# MGRN1 – RING-type domain-containing protein, Gallus gallus

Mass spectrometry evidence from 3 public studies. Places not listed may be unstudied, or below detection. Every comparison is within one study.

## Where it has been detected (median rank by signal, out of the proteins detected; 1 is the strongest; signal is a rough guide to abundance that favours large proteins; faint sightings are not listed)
brain: no. 2600 of 6300 (1 study)
chondrogenic micromass culture: no. 3600 of 5900 (1 study)

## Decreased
day 15 vs day 1 of chondrogenic culture, in chondrogenic micromass cultures from chicken embryonic limb bud chondroprogenitor cells: 1.7× (n=3)

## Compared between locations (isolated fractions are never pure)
migrasomes (collagen) vs cell body, in Gallus gallus embryo cells: 2.2× higher (n=3)